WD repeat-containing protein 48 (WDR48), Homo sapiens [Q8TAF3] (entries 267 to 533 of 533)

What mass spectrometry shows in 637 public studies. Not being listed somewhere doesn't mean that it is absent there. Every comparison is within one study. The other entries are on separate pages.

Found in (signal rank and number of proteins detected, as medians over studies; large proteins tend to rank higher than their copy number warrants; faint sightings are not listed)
• colon organoids  #3600 of 7500 (1 study)
• A375 cells  #3300 of 6200 (10 studies, middle half 2600 to 3600)
• KM12SM cells  #3500 of 6700 (1 study)
• colorectal tumor  #4200 of 10000 (1 study)
• pericytes  #3400 of 6500 (1 study)
• iPSC-derived cardiomyocyte differentiation culture  #2800 of 4400 (1 study)
• monocyte-derived mature dendritic cells (Homo sapiens with Human alphaherpesvirus 2)  #2600 of 3900 (1 study)
• dentate gyrus  #3000 of 4900 (1 study)
• BT-20 cells  #3800 of 8100 (1 study)
• Huh7 cells (Homo sapiens with SARS coronavirus)  #3400 of 6500 (1 study)
• esophagus  #3300 of 6000 (1 study)
• occipital artery  #2800 of 4200 (1 study)
• acute myeloid leukemia cells  #2800 of 4300 (1 study)
• ovarian tumor  #3900 of 8100 (2 studies, 3600 to 4100)
• HaCaT cells  #4000 of 8400 (3 studies, 3700 to 4600)
• colon goblet cells  #3600 of 6800 (1 study)
• ERα-CALUX cells  #3000 of 4700 (1 study)
• MKL-1 cells (Homo sapiens with Merkel cell polyomavirus)  #2700 of 3900 (1 study)
• OV231 cells  #3700 of 7200 (1 study)
• right atrium  #3100 of 5200 (2 studies, 2800 to 3500)
• glioma stem cells  #4000 of 8500 (2 studies, 3700 to 4300)
• adrenal gland  #3600 of 6900 (2 studies, 3100 to 4200)
• Ewing sarcoma cells  #3700 of 7300 (1 study)
• OECM-1 cells  #3600 of 6700 (1 study)
• A549-hACE2 cells (Homo sapiens with Severe acute respiratory syndrome coronavirus 2)  #3600 of 6700 (1 study)
• differentiated neural progenitor cells  #3400 of 5900 (1 study)
• iPSC-derived retinal pigment epithelium  #3800 of 7600 (1 study)
• A549-hACE2 cells  #3600 of 6700 (1 study)
• naive T cells  #3200 of 5400 (1 study)
• IMR-90 cells  #3800 of 7500 (1 study)
• DLD-1 cells  #3900 of 7800 (4 studies, 1400 to 4800)
• EOL-1 cells  #3400 of 5900 (1 study)
• HaCaT cells (Homo sapiens with Human alphaherpesvirus 1)  #3600 of 6600 (1 study)
• memory T cells  #3300 of 5500 (1 study)
• pancreas  #3500 of 6200 (1 study)
• BE(2)-C cells  #3800 of 7400 (1 study)
• fibroblasts  #3800 of 7300 (3 studies, 3800 to 4600)
• lung  #4400 of 9800 (2 studies)
• temporal artery  #2900 of 4200 (1 study)
• T47D cells  #3400 of 5900 (3 studies, 2800 to 3900)
• RS4;11 cells  #3400 of 5800 (1 study)
• Hep3B2.1-7 cells  #3600 of 6600 (1 study)
• TT cells  #4000 of 8100 (1 study)
• A549 cells (Homo sapiens with Human adenovirus C serotype 5)  #3300 of 5600 (1 study)
• bronchial epithelial cells (Homo sapiens with Severe acute respiratory syndrome-related coronavirus)  #3300 of 5400 (1 study)
• MFM223 and MDA-MB-231 cells  #3700 of 6900 (1 study)
• iPSC-derived cardiomyocytes  #3500 of 6100 (4 studies, 1300 to 4500)
• OV81.2 cells  #3800 of 7200 (1 study)
• left ventricle  #3500 of 6100 (2 studies, 3100 to 3900)
• MDA-MB-231-LM2 cells  #3400 of 5600 (1 study)
• NIH:OVCAR-3 cells  #3200 of 4900 (1 study)
• prostate cancer organoids  #3800 of 7100 (1 study)
• SW620 cells  #3700 of 6800 (3 studies, 2600 to 4300)
• thoracic aorta  #3700 of 6800 (1 study)
• stem cell-derived islets  #3100 of 4700 (1 study)
• LGG275 astrocytoma cells  #3300 of 5300 (1 study)
• articular chondrocytes  #3900 of 7200 (1 study)
• skin tumor  #3700 of 6500 (1 study)
• liver metastasis  #3800 of 7000 (1 study)
• SK-BR-3 cells  #3400 of 5700 (2 studies, 2900 to 3900)
• skeletal muscle  #3300 of 5100 (1 study)
• pericytes (Homo sapiens with Human immunodeficiency virus 1 with Severe acute respiratory syndrome coronavirus 2)  #3700 of 6500 (1 study)
• PLB-985 cells  #3500 of 5900 (1 study)
• MOLM-13 cells  #4000 of 7600 (2 studies, 4000 to 4100)
• SD-1 cells  #3500 of 5700 (1 study)
• SEM cells  #4200 of 8100 (1 study)
• KG-1 cells  #3600 of 6000 (1 study)
• BT-474 cells  #4200 of 8000 (2 studies, 4100 to 4200)
• T cells  #3400 of 5300 (2 studies, 3200 to 3500)
• PNT1A cells  #3400 of 5300 (1 study)
• VL-17A cells  #3600 of 6100 (1 study)
• THP-1 macrophages  #3500 of 5600 (3 studies, 2100 to 4500)
• WM239A cells  #4000 of 7200 (1 study)
• 1BR3-hTERT cells  #4000 of 7400 (1 study)
• iPSC-derived myoblasts  #3500 of 5700 (1 study)
• head and neck squamous cell carcinoma tumor  #4500 of 9200 (1 study)
• LNCaP cells  #4100 of 7700 (2 studies, 3700 to 4500)
• bronchial epithelial cells  #3500 of 5500 (1 study)
• HT-29 cells  #4300 of 8300 (4 studies, 2600 to 5100)
• blood neutrophils  #3300 of 5000 (1 study)
• dermal fibroblasts  #3600 of 5800 (6 studies, 3300 to 4000)
• sperm  #3400 of 5000 (3 studies, 2100 to 5900)
• intestinal organoid monolayers (Homo sapiens with microbial community)  #3800 of 6300 (1 study)
• colorectal cancer organoids  #3800 of 6300 (2 studies, 3700 to 3800)
• iPSC-derived endothelial cells  #3900 of 6700 (1 study)
• pluripotent stem cells  #3600 of 5600 (1 study)
• pericytes (Homo sapiens with Severe acute respiratory syndrome coronavirus 2)  #3800 of 6500 (1 study)
• KM12C cells  #3900 of 6800 (1 study)
• Calu-3 cells (Homo sapiens with Severe acute respiratory syndrome coronavirus 2)  #4100 of 7400 (3 studies, 4000 to 4400)
• T2 cells  #3300 of 4700 (1 study)
• PEO1 cells  #3800 of 6300 (1 study)
• SKM-1 cells  #3700 of 6000 (1 study)
• A375R cells  #3600 of 5600 (1 study)
• U1 cells (Homo sapiens with Human immunodeficiency virus 1)  #3800 of 6400 (1 study)
• SIG-M5 cells  #3700 of 5800 (1 study)
• breast tumor  #3300 of 4900 (1 study)
• hepatic stellate cells  #3900 of 6400 (1 study)
• SCaBER cells  #3500 of 5400 (1 study)
• QBI-293 cells  #4000 of 7000 (1 study)
• MIA PaCa-2 cells  #4000 of 6800 (5 studies, 2300 to 4600)
• bronchial epithelial cells (Homo sapiens with Severe acute respiratory syndrome coronavirus 2)  #3500 of 5400 (1 study)
• NCI-H929 cells  #4500 of 8500 (1 study)
• fibroblasts (Homo sapiens with human cytomegalovirus)  #4000 of 6600 (1 study)
• HMC3 cells  #4400 of 8100 (2 studies, 4000 to 4700)
• Calu-3 cells  #4200 of 7400 (2 studies, 4000 to 4400)
• OVSAHO cells  #3500 of 5000 (1 study)
• NCI-H2030 cells  #3900 of 6200 (1 study)
• cholangiocytes  #4200 of 7500 (1 study)
• Ewing sarcoma xenograft tumors (Homo sapiens with Mus musculus)  #3700 of 5600 (1 study)
• anterior lens capsule  #3700 of 5500 (1 study)
• BJ-5ta cells  #4000 of 6400 (1 study)
• monocyte-derived macrophages  #4000 of 6200 (2 studies, 3300 to 4600)
• PL-21 cells  #3800 of 5700 (1 study)
• induced hepatocytes  #3800 of 5900 (1 study)
• NCI-H1568 cells  #4200 of 7200 (1 study)
• KG-1a cells  #3900 of 6000 (1 study)
• Caco-2 cells (Homo sapiens with Severe acute respiratory syndrome coronavirus 2)  #4300 of 7400 (1 study)
• AMO-1 cells  #3700 of 5300 (1 study)
• myocardium  #3900 of 6000 (1 study)
• Mono-Mac-6 cells  #3900 of 6000 (1 study)
• SU.86.86 cells  #4500 of 7900 (1 study)
• PANC-1 cells  #4500 of 7800 (3 studies, 3800 to 5500)
• THP-1 macrophages (Homo sapiens with Vaccinia virus)  #4300 of 7200 (1 study)
• UT-7 cells  #3900 of 5900 (1 study)
• DU145 cells  #4000 of 6200 (2 studies, 4000 to 4100)
• LNCaP AI cells  #4200 of 6700 (1 study)
• LS1034 cells  #4600 of 7900 (1 study)
• NCI-H292 cells  #4000 of 6000 (1 study)
• CD8+ CAR-T cells  #4100 of 6400 (1 study)
• MCF10A cells  #4400 of 7200 (3 studies, 4200 to 4500)
• peripheral blood mononuclear cells  #4000 of 6100 (4 studies, 3400 to 4300)
• OCI-AML2 cells  #4000 of 6100 (1 study)
• peripheral blood leukemia cells  #3900 of 5800 (1 study)
• glioblastoma cells  #4500 of 7200 (3 studies, 3400 to 4700)
• SK-MEL-147 cells  #4700 of 8000 (1 study)
• iPSC-derived cardiac cells  #4400 of 6800 (1 study)
• MM6 cells  #4100 of 5900 (1 study)
• pancreatic tumor  #4800 of 8200 (2 studies, 4700 to 4900)
• HPAC cells  #4100 of 6100 (1 study)
• endothelial colony forming cells  #4800 of 8300 (1 study)
• gastric cancer cell lines  #4600 of 7500 (1 study)
• OCI-AML3 cells  #4100 of 6000 (1 study)
• H441 cells  #4700 of 7700 (2 studies, 4200 to 5300)
• enteroids  #4300 of 6300 (1 study)
• breast  #4600 of 7300 (1 study)
• fibroblasts (Homo sapiens with Murine respirovirus)  #4600 of 7300 (1 study)
• A673 cells  #4300 of 6300 (1 study)
• COR-L24 cells  #5000 of 8500 (1 study)
• skin organoid epidermis  #4600 of 7100 (1 study)
• patient-derived tumoroids  #4500 of 6600 (1 study)
• lung adenocarcinoma cells  #4600 of 7100 (2 studies, 3400 to 5800)
• microglia  #4700 of 7200 (1 study)
• NCI-H1975 cells  #5300 of 7900 (1 study)
• HMy2.C1R cells  #5400 of 7700 (1 study)

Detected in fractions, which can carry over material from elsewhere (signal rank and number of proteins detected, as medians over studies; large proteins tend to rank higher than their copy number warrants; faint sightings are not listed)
• MDA-MB-231 cells, extracellular vesicles  #420 of 2000 (1 study)
• brain white matter, myelin  #680 of 4600 (1 study)
• Huh7 cells, nucleus  #700 of 4200 (1 study)
• Huh7 cells, cytoplasm  #820 of 5700 (1 study)
• ASC52telo cells, extracellular vesicles  #720 of 3700 (1 study)
• cerebral cortex, synaptoneurosomes  #870 of 5400 (1 study)
• angular gyrus, sarkosyl-insoluble fraction  #1100 of 7500 (1 study)
• K562 cells, lysosomes  #870 of 3700 (1 study)
• SW480 cells, culture medium  #1000 of 5100 (1 study)
• iPSC-derived astrocytes, extracellular vesicles  #800 of 2700 (1 study)
• Jurkat cells, extracellular vesicles  #1200 of 4600 (1 study)
• spinal cord, synaptoneurosomes  #1300 of 5500 (1 study)
• A549 cells, early endosomes (Homo sapiens with Influenza A virus)  #1800 of 7400 (1 study)
• A549 cells, late endosomes (Homo sapiens with Influenza A virus)  #2100 of 7200 (1 study)

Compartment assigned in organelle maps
• plasma membrane (UniProt gives nucleus and cytoplasm)  HFFF2 cells, HEK293 cells, iNeurons
• nucleus  NCI-H2009 cells

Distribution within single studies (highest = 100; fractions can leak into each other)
• RKO cells 100, induced pluripotent stem cells 54, HT-29 cells 40
• NB4 cells 100, SET-2 cells 96, HEL92.1.7 cells 89, THP-1 cells 83, down to OCI-AML5 cells 39
• RPMI-8402 cells 100, MOLT-14 cells 93, P12-ICHIKAWA cells 82, MOLT-13 cells 81, down to TANOUE cells 41
• KYSE-270 cells 100, TT cells 63, SU.86.86 cells 40, COR-L24 cells 37
• HEK293T cells 100, Jurkat cells 81, SK-N-AS cells 40, CAL-33 cells 21
• HEK293T cells 100, U2OS cells 59, HCT116 cells 51, RPE1 cells 39
• HuH-1 cells 100, Huh7 cells 100, HLE cells 78, HuH-6 cells 76, down to SNU-387 cells 13
• SW1990 cells 100, MIA PaCa-2 cells 91, HPAC cells 38, Panc 10.05 cells 32, down to AsPC-1 cells 12
• HEK293 cells 100, K562 cells 93, U2OS cells 46, Jurkat cells 44, down to MCF7 cells 10
• HuH-1 cells 100, Huh7 cells 100, HLE cells 78, Huh-6 cells 76, down to SNU-387 cells 12
• fractions of HEK293T cells: whole 100, microsomes 80, REEP5-positive ER membrane vesicles 42
• fractions of HEK293T cells: whole 100, microsomes 87, SEC61b-positive ER membrane vesicles 50

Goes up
• human 22Rv1 prostate cancer cells vs human RWPE-1 benign prostate epithelial cells | 22Rv1 prostate cancer cells vs benign RWPE-1 cells, both in MEM | 2x (n=3)
• human BT-549 breast cancer cells vs human MCF-10A breast epithelial cells | BT-549 triple-negative breast cancer cells vs non-tumorigenic MCF-10A cells | 1.8x (n=9)
• 10-week cortical organoids differentiated from human induced pluripotent stem cells vs human induced pluripotent stem cells (UCLiOO017-A-1 line) | cortical organoids (IDMA medium) vs undifferentiated iPSCs | 1.5x (n=3)
• cultured human cells | FBL knockdown vs scrambled control, 96 h | 1.3x (n=3)
• human neocortex-derived neuroepithelial stem cell cultures | 60 days of differentiation vs undifferentiated stem cells | 1.9x (n=3)
• human neocortex-derived neuroepithelial stem cell cultures | 90 days of differentiation vs undifferentiated stem cells | 1.9x (n=3)
• human neocortex-derived neuroepithelial stem cell cultures | 120 days of differentiation vs undifferentiated stem cells | 2x (n=2)
• adipocytes differentiated in culture from stromal vascular fraction cells of human subcutaneous adipose tissue | rosiglitazone vs solvent control | 2.1x (n=7)
• extracellular vesicles from human HEK-293T cells | TSPAN2 overexpression vs CD63 overexpression | 1.7x (n=3)
• H9 human embryonic stem cells differentiating into induced neurons by NGN2 induction | day 1 vs day 0 of neuronal differentiation | 1.8x (n=2)
• H9 human embryonic stem cells differentiating into induced neurons by NGN2 induction | day 2 vs day 0 of neuronal differentiation | 2.1x (n=2)
• H9 human embryonic stem cells differentiating into induced neurons by NGN2 induction | day 4 vs day 0 of neuronal differentiation | 2.1x (n=2)
• H9 human embryonic stem cells differentiating into induced neurons by NGN2 induction | day 6 vs day 0 of neuronal differentiation | 2.3x (n=2); this study has 2 more such comparisons
• human induced pluripotent stem cells 201B7 vs human dermal fibroblasts HDF1388 in culture | iPSC 201B7 vs parental dermal fibroblasts | 1.7x (n=3)
• human KOLF2.1J iPSCs differentiated into neurons in culture | day 7 of neuronal differentiation vs undifferentiated iPSCs | 1.7x (n=5)
• human KOLF2.1J iPSCs differentiated into neurons in culture | day 10 of neuronal differentiation vs undifferentiated iPSCs | 1.9x (n=5)
• human KOLF2.1J iPSCs differentiated into neurons in culture | day 14 of neuronal differentiation vs undifferentiated iPSCs | 2x (n=5)
• human KOLF2.1J iPSCs differentiated into neurons in culture | day 21 of neuronal differentiation vs undifferentiated iPSCs | 2x (n=5)
• human KOLF2.1J iPSCs differentiated into neurons in culture | day 28 of neuronal differentiation vs undifferentiated iPSCs | 1.9x (n=5)
• human jejunal enteroids derived from adult stem cells | apical-out suspension culture vs Matrigel culture, both in differentiation medium for 6 days | 3.1x (n=4)
• human MCF-7 breast cancer cells FACS-sorted from 3D spheroids | co-culture with neural progenitor cells vs spheroids alone | 1.3x (n=4)
• human MCF7 breast cancer cells | long-term estrogen-deprived (LTED) vs parental, both serum-starved and unstimulated | 1.6x (n=3)
• human MCF7 breast cancer cells | long-term estrogen-deprived (LTED) cells in their own estrogen-free medium vs parental cells in normal medium | 1.5x (n=3)
• human MCF7 breast cancer cells | long-term estrogen deprivation vs parental regular medium | 1.6x (n=3)
• human MHH-ES-1 Ewing sarcoma cells with doxycycline-inducible EWSR1-FLI1 shRNA | doxycycline-induced EWSR1-FLI1 knockdown vs untreated | 1.7x (n=3)
• extracellular vesicles secreted by human MOLM-14 acute myeloid leukemia cells | 10 nM crenolanib plus 50 nM HPI-1 vs DMSO control | 1.3x (n=3)
• human PC3 prostate cancer cells vs human RWPE-1 benign prostate epithelial cells | PC3 prostate cancer cells vs benign RWPE-1 cells, both in MEM | 1.8x (n=3)
• human RD-ES Ewing sarcoma cells with doxycycline-inducible EWSR1-FLI1 shRNA | doxycycline-induced EWSR1-FLI1 knockdown vs untreated | 1.8x (n=3)
• PMA-differentiated human THP-1 macrophages | MVA infection (12 h) vs mock-infected (12 h) | 1.5x (n=2)
• PMA-differentiated human THP-1 macrophages | MVA infection with cytosine arabinoside (12 h) vs mock-infected (12 h) | 1.4x (n=2)

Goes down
• human HCT116 colon cancer cells | 40 µM berberine vs DMSO control | quantified only in control (n=3, technical repeats)
• human HCT116 cells | indisulam (24 h) vs DMSO | 1.7x (n=6)
• human HEK293T cells | OX40L overexpression vs wild type | 2x (n=4)
• human embryonic stem cell-derived skeletal muscle myotubes (GENEA016 line) differentiated in culture | follistatin vs untreated | 1.5x (n=3)
• human HT-1080 cells | PSTK knockout vs wild type, both treated with BSO | 2.2x (n=5)
• human Huh7.5 hepatoma cells transduced with lentivirus | Zika virus infection vs mock, in empty-vector control cells | 1.7x (n=4)
• human imBMEP-A immortalized bone marrow erythroid progenitor cells | day 7 vs day 0 of differentiation | 2x (n=8)
• human IMR-32 neuroblastoma cells stably transduced with shRNA lentivirus | PHLDA1 silencing vs control shRNA | 1.6x (n=5)
• induced hepatocytes differentiated from human iPSCs in culture vs human induced pluripotent stem cells | induced hepatocytes vs iPSCs, both control | 1.5x (n=5)
• small extracellular vesicles from the supernatant of human iPSC-derived astrocytes | JC polyomavirus infection (day 14) vs mock infection | 1.6x (n=4)
• small extracellular vesicles from the supernatant of human iPSC-derived astrocytes | JC polyomavirus infection (day 21) vs mock infection | 1.8x (n=4)
• small extracellular vesicles from the supernatant of human iPSC-derived astrocytes | JC polyomavirus infection (day 28) vs mock infection | 1.9x (n=4)
• human iPSC-derived endothelial cells vs human induced pluripotent stem cells | iPSC-derived endothelial cells (day 21) vs undifferentiated iPSCs | 2.4x (n=3)
• human induced pluripotent stem cells differentiated into keratinocytes in culture | day 17 of differentiation vs day 0 | 1.7x (n=5)
• human Ff-I01 iPSCs differentiated into hepatocyte-like cells in 2D culture | day 4 of differentiation vs day 0 iPSCs | 1.6x (n=2)
• human Ff-I01 iPSCs differentiated into hepatocyte-like cells in 2D culture | day 7 of differentiation vs day 0 iPSCs | 1.6x (n=3)
• human Ff-I01 iPSCs differentiated into hepatocyte-like cells in 2D culture | day 9 of differentiation vs day 0 iPSCs | 1.5x (n=3)
• human Ff-I01 iPSCs differentiated into hepatocyte-like cells in 2D culture | day 11 of differentiation vs day 0 iPSCs | 1.6x (n=3)
• human K562 cells with SNORD127 gene inactivated | PMA vs untreated, in SNORD127-inactivated cells | 1.8x (n=3)
• lysosomes isolated by Lyso-IP from human K562 CRISPRi cells (total lysosomal extract) | ATP6V1E1 knockdown vs non-targeting control | 1.6x (n=3)
• human MDA-MB-231 triple-negative breast cancer cells | radioresistant vs parental (radiosensitive) | 1.8x (n=3)
• primary human myotubes differentiated in culture from skeletal muscle myoblasts in serum-free medium | day 10 vs day 1 of differentiation, without IGF1 | 2.6x (n=4)
• primary human myotubes differentiated in culture from skeletal muscle myoblasts in serum-free medium | day 10 vs day 1 of differentiation, with IGF1 | 2.2x (n=4)
• human THP-1 cells | Semliki Forest virus infection vs mock | 1.7x (n=4)
• tissue-engineered human veins | reconditioning with whole blood vs decellularized | 1.5x (n=15)

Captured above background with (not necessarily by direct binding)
• streptavidin pull-downs of biotinylated proteins from human cells with doxycycline-inducible TurboID fusions | RAF1 catalytic domain-TurboID vs GFP-TurboID, both in full medium | quantified only in CAT full medium (n=3)
• streptavidin pull-downs of biotinylated proteins from human cells with doxycycline-inducible TurboID fusions | RAF1 catalytic domain-TurboID vs GFP-TurboID, both amino acid starved for 30 min | quantified only in CAT AA starved (n=3)
• streptavidin pull-downs from human Flp-In T-REx HEK293 cells expressing BirA* fusion proteins, treated with tetracycline and biotin | EPHB6-BirA*-FLAG pull-down vs YFP-BirA*-FLAG control | 6.4x (n=3)
• GFP-Trap pull-downs from nuclear-enriched extracts of human HEK293 Flp-In T-REx cells | eGFP-FAN1 pull-down vs parental cells without GFP-FAN1 | 3.9x (n=4)
• NeutrAvidin pull-downs of biotinylated proteins from human HEK293T cells expressing mitochondria-targeted BioID2 fusions | active ARL5A (Q70L) bait vs BioID2 alone | 2.7x (n=3)
• NeutrAvidin pull-downs of biotinylated proteins from human HEK293T cells expressing mitochondria-targeted BioID2 fusions | active ARL5B (Q70L) bait vs BioID2 alone | 2.6x (n=3)
• anti-FLAG pull-downs from human HEK293T cells | FLAG-SCRIB pull-down vs control pull-down | quantified only in SCRIB bait (n=9)
• streptavidin pull-downs from human HEK293T cells | miniTurbo-CSNK1G1 (30 min biotin) vs miniTurbo-V5 alone (60 min biotin) | 3.3x (n=3)
• streptavidin pull-downs from human HEK293T cells | miniTurbo-CSNK1G3 (30 min biotin) vs miniTurbo-V5 alone (60 min biotin) | 5.9x (n=3)
• streptavidin pull-downs from human HEK293T (Flp-In T-REx 293) cells with tetracycline-induced expression of the biotin ligase BirA*, grown with biotin | PSMA4-BirA* pull-down vs BirA* alone | 3.9x (n=4)
• streptavidin pull-downs from human HEK293 T-REx cells expressing BirA*-FLAG fusions, induced with tetracycline and treated with biotin | EPHA2-BirA*-FLAG BioID vs YFP-BirA*-FLAG control | 5.6x (n=3)

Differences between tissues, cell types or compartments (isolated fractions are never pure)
• Homo sapiens HEK293F cells | nuclear fraction vs cytoplasmic fraction | 1.5x higher (n=4)
• Homo sapiens | HepG2 cells vs PH5CH hepatocytes | 1.9x higher (n=3)
• Homo sapiens | HUVECs vs iPSCs | 2.1x lower (n=3)
• Homo sapiens | hiPS cells vs HEK293 cells, both carrying inducible KRAB-dCas9 | 2.6x lower (n=3)
• Homo sapiens | liver sinusoidal endothelial cells vs hepatocytes | 3.1x higher (n=3)
• Homo sapiens | hSYN1::dTomato+ neurons vs SOX2::EGFP+ progenitors at day 40 | 1.4x lower (n=3)
• Homo sapiens | RKO cells vs iPSCs | 1.8x higher (n=3)
• Homo sapiens trophectoderm stem cells | extracellular vesicles vs whole cell lysate | quantified only in EVs (n=6)

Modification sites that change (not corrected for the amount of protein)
• K121 acetylation (Q8TAF3): human HAP1 cells | HDAC3 knockout with catalytically inactive HDAC3 vs wild type | 1.8x higher (n=3)
• S335 phosphorylation (Q8TAF3): human HMEC-1 microvascular endothelial cells | cardiac progenitor cell EVs (30 min) vs PBS | 1.9x higher (n=3)
• S335 phosphorylation (Q8TAF3): human MIA PaCa-2 cells | 10% serum (10 min) vs untreated | 53x lower (n=4)
• S335 phosphorylation (Q8TAF3): human retinal pigment epithelial cells | USP7 inhibitor (2 h) vs untreated | 1.8x lower (n=3)
• S335 phosphorylation (Q8TAF3): human retinal pigment epithelial cells | USP7 inhibitor (4 h) vs untreated | 1.9x lower (n=2)
• S335 phosphorylation (Q8TAF3): human retinal pigment epithelial cells | okadaic acid vs untreated | 1.4x lower (n=3)
• S335 phosphorylation (Q8TAF3): human RPE-1 retinal pigment epithelial cells | DYRK1A(WT)-SFB overexpression vs parental | 1.7x higher (n=4)
• S335 phosphorylation (Q8TAF3): human RPE-1 retinal pigment epithelial cells | kinase-dead DYRK1A(K188R)-SFB vs wild-type DYRK1A-SFB overexpression | 1.9x lower (n=4)
• S335 phosphorylation (Q8TAF3): differentiated human SGBS adipocytes at day 12 | 2 µM rosiglitazone vs solvent control | quantified only in rosiglitazone (n=4)
• S611 phosphorylation (Q8TAF3): human A549-ACE2 cells | SARS-CoV-2 infection (24 h) vs mock | 1.9x higher (n=3)
• Y568 phosphotyrosine (Q8TAF3): orthotopic xenograft tumours of human HPAF-II pancreatic cancer cells in NSG mice | ETC-159 (56 h) vs vehicle | 1.7x lower (n=5)